## Kidney mitochondrial carrier protein 1 (Slc25a30), Rattus norvegicus

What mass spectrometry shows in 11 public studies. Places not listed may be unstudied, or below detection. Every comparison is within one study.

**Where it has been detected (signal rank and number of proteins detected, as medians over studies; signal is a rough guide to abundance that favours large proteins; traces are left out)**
- Sertoli cells  #490 of 4400 (1 study)
- kidney tubules  #1600 of 5900 (1 study)
- spermatocytes  #1600 of 4300 (1 study)
- ovary  #1300 of 2400 (1 study)
- testis  #1700 of 2900 (2 studies, 1600 to 1800)
- glomerulus  #2700 of 6200 (1 study)
- prostate  #2100 of 3900 (1 study)
- spermatids  #2500 of 4200 (1 study)
- kidney  #3900 of 7600 (2 studies, 3600 to 4100)
- heart  #4500 of 6700 (1 study)

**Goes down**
- 3 days of differentiation vs undifferentiated myoblasts — membrane-enriched fraction of rat L6 myoblast cell line differentiated into myotubes — 1.4× (n=3)
- 7-day myotubes vs undifferentiated myoblasts — membrane-enriched fraction of rat L6 myoblast cell line differentiated into myotubes — 2.3× (n=3)
- Tbx18 transduction vs GFP transduction — neonatal rat ventricular myocytes in culture — 1.6× (n=5)

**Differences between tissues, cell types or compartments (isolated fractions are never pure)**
- tubules vs glomeruli, after ex vivo perifusion — Rattus norvegicus — 3.1× higher (n=3)